Title: ZC3H4-TurboID proximity labelling in human HCT116 colorectal cancer cells compared with untagged parental cells

ZC3H4 is the RNA-binding partner of WDR82 in the Restrictor complex, which stops RNA polymerase II transcription at many sites outside genes. Here ZC3H4 was fused to TurboID, a promiscuous biotin ligase that labels proteins in its immediate vicinity. Biotinylated proteins were captured on streptavidin beads from HCT116 lysates and compared with pull-downs from wild-type cells lacking the fusion, so that proteins labelled by the fusion stand out over background binders.

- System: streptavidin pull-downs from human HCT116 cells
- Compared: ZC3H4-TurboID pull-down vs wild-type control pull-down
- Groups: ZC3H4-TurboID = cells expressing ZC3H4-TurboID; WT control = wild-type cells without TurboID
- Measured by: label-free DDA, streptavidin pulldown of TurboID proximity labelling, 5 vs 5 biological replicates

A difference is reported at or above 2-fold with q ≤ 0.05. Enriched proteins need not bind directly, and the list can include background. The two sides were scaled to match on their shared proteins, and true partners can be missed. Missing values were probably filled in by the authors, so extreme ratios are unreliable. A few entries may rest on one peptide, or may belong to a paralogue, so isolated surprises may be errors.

Of 1166 proteins compared, 70 were enriched.

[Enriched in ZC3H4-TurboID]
ZC3H4 (Zinc finger CCCH domain-containing protein 4): 970-fold, 5/5 agree, q=1e-09; WDR82 (WD repeat-containing protein 82): 36-fold, 5/5 agree, q=0.001; SYMPK (Symplekin): 36-fold, 5/5 agree, q=0.001; PPP1R10 (Serine/threonine-protein phosphatase 1 regulatory subunit 10): 32-fold, 5/5 agree, q=5e-05; TOX4/TOX3/TOX2/… (TOX high mobility group box family member 4): 23-fold, 5/5 agree, q=0.0006; MAP4K4 (Mitogen-activated protein kinase kinase kinase kinase 4): 13-fold, 5/5 agree, q=0.02; HNRNPL (Heterogeneous nuclear ribonucleoprotein L): 13-fold, 5/5 agree, q=0.001; HELLS/DNAH5 (Lymphoid-specific helicase): 11-fold, 5/5 agree, q=7e-05.
KIF23 (Kinesin-like protein KIF23): 9.4-fold, 5/5 agree, q=5e-05; TNK1 (Non-receptor tyrosine-protein kinase TNK1): 9.1-fold, 5/5 agree, q=0.0002; ZNF281 (Zinc finger protein 281): 8.7-fold, 5/5 agree, q=0.0003; MED23 (Mediator of RNA polymerase II transcription subunit 23): 8.5-fold, 5/5 agree, q=5e-05; CSTF2/CSTF2T (Cleavage stimulation factor subunit 2): 8.3-fold, 5/5 agree, q=7e-05; PAF1 (RNA polymerase II-associated factor 1 homolog): 8.2-fold, 5/5 agree, q=0.0003; INTS3 (Integrator complex subunit 3): 8.1-fold, 5/5 agree, q=9e-05; ANXA1 (Annexin A1): 8.1-fold, 5/5 agree, q=7e-05.
SNRPB2 (U2 small nuclear ribonucleoprotein B''): 7.3-fold, 5/5 agree, q=0.0008; MYH14 (Myosin-14): 7.2-fold, 5/5 agree, q=0.04; RPN2 (Dolichyl-diphosphooligosaccharide--protein glycosyltransferase subunit 2): 6.8-fold, 5/5 agree, q=0.02; AHNAK (Neuroblast differentiation-associated protein AHNAK): 6.5-fold, 5/5 agree, q=0.001; SUGP2 (SURP and G-patch domain-containing protein 2): 6.5-fold, 5/5 agree, q=0.001; MRPS2 (Small ribosomal subunit protein uS2m): 6.5-fold, 5/5 agree, q=0.001; RPRD2 (Regulation of nuclear pre-mRNA domain-containing protein 2): 6.4-fold, 5/5 agree, q=0.0003; MRPS17 (Small ribosomal subunit protein uS17m): 6.4-fold, 5/5 agree, q=6e-05.
MRPS35 (Small ribosomal subunit protein mS35): 5.6-fold, 5/5 agree, q=0.0007; MRPS10 (Small ribosomal subunit protein uS10m): 5.5-fold, 5/5 agree, q=0.001; RPRD1B (Regulation of nuclear pre-mRNA domain-containing protein 1B): 5.4-fold, 5/5 agree, q=0.001; SART3 (Spliceosome associated factor 3, U4/U6 recycling protein): 5.3-fold, 5/5 agree, q=0.0003; HCFC1 (Host cell factor 1): 5.2-fold, 5/5 agree, q=0.0006; MAP2K3/MAP2K6 (Dual specificity mitogen-activated protein kinase kinase 3): 4.8-fold, 5/5 agree, q=0.05; BANF1 (Barrier-to-autointegration factor): 4.8-fold, 5/5 agree, q=0.0006; LEO1 (RNA polymerase-associated protein LEO1): 4.8-fold, 5/5 agree, q=0.001.
MRPS24 (Small ribosomal subunit protein uS3m): 4.5-fold, 5/5 agree, q=0.001; CTR9 (RNA polymerase-associated protein CTR9 homolog): 4.3-fold, 5/5 agree, q=0.01; BLMH (Bleomycin hydrolase): 4.2-fold, 5/5 agree, q=0.02; MRPS7 (Small ribosomal subunit protein uS7m): 4.1-fold, 5/5 agree, q=0.002; MRPS28 (Small ribosomal subunit protein bS1m): 4.1-fold, 5/5 agree, q=0.003; JUNB (Transcription factor JunB): 4-fold, 5/5 agree, q=0.007; CCT8 (T-complex protein 1 subunit theta): 3.9-fold, 5/5 agree, q=0.001; DHX16 (Pre-mRNA-splicing factor ATP-dependent RNA helicase DHX16): 3.9-fold, 5/5 agree, q=0.03.
MRPS25 (Small ribosomal subunit protein mS25): 3.8-fold, 5/5 agree, q=0.02; FXR2 (RNA-binding protein FXR2): 3.6-fold, 5/5 agree, q=0.02; WDR83 (WD repeat domain-containing protein 83): 3.3-fold, 5/5 agree, q=0.03; CMTR1 (Cap-specific mRNA (nucleoside-2'-O-)-methyltransferase 1): 3.3-fold, 5/5 agree, q=0.002; CBX4 (E3 SUMO-protein ligase CBX4): 3.2-fold, 5/5 agree, q=0.04; PHC2/PHC3 (Polyhomeotic-like protein 2): 3.2-fold, 5/5 agree, q=0.009; DIDO1 (Death-inducer obliterator 1): 3.2-fold, 5/5 agree, q=0.03; CPSF1 (Cleavage and polyadenylation specificity factor subunit 1): 3-fold, 5/5 agree, q=0.0003.
IK (Protein Red): 2.8-fold, 5/5 agree, q=0.02; HNRNPK (Heterogeneous nuclear ribonucleoprotein K): 2.7-fold, 5/5 agree, q=0.0002; FMR1 (Fragile X mental retardation protein 1): 2.7-fold, 5/5 agree, q=0.01; MLLT1 (Protein ENL): 2.6-fold, 5/5 agree, q=0.05; MRPS5 (Small ribosomal subunit protein uS5m): 2.6-fold, 5/5 agree, q=0.001; TRIM25 (E3 ubiquitin/ISG15 ligase TRIM25): 2.6-fold, 5/5 agree, q=0.01; PRMT1/PRMT8 (Protein arginine N-methyltransferase 1): 2.6-fold, 5/5 agree, q=0.001; RACGAP1 (Rac GTPase-activating protein 1): 2.5-fold, 5/5 agree, q=0.02.
ZCCHC8 (Zinc finger CCHC domain-containing protein 8): 2.5-fold, 5/5 agree, q=0.03; FIP1L1 (Pre-mRNA 3'-end-processing factor FIP1): 2.5-fold, 5/5 agree, q=0.002; HAL (Histidine ammonia-lyase): 2.4-fold, 5/5 agree, q=0.03; TKT (Transketolase): 2.4-fold, 5/5 agree, q=0.03; EEF1B2 (Elongation factor 1-beta): 2.4-fold, 5/5 agree, q=0.04; MRPS23 (Small ribosomal subunit protein mS23): 2.3-fold, 5/5 agree, q=0.05; XAB2 (Pre-mRNA-splicing factor SYF1): 2.3-fold, 5/5 agree, q=0.0006; TXN (Thioredoxin): 2.3-fold, 5/5 agree, q=0.004.
TOP2A (DNA topoisomerase 2-alpha): 2.3-fold, 5/5 agree, q=0.03; PPIH (Peptidyl-prolyl cis-trans isomerase H): 2.2-fold, 5/5 agree, q=0.03; CPSF2 (Cleavage and polyadenylation specificity factor subunit 2): 2.1-fold, 5/5 agree, q=0.001; HNRNPM (Heterogeneous nuclear ribonucleoprotein M): 2.1-fold, 5/5 agree, q=0.03; UPF1 (Regulator of nonsense transcripts 1): 2-fold, 5/5 agree, q=0.01; WDR33 (pre-mRNA 3' end processing protein WDR33): 2-fold, 5/5 agree, q=0.03.

Besides the bait itself, the most enriched proteins are WDR82, the other Restrictor subunit, along with Symplekin, the PP1 regulatory subunit PNUTS (PPP1R10) and its partner TOX4, and further transcription and 3'-end processing factors such as CSTF2, CPSF1, PAF1, INTS3 and MED23. Several mitochondrial small ribosomal subunit proteins are also enriched; proximity labelling records neighbourhood rather than direct binding, and such abundant complexes can be labelled nonspecifically.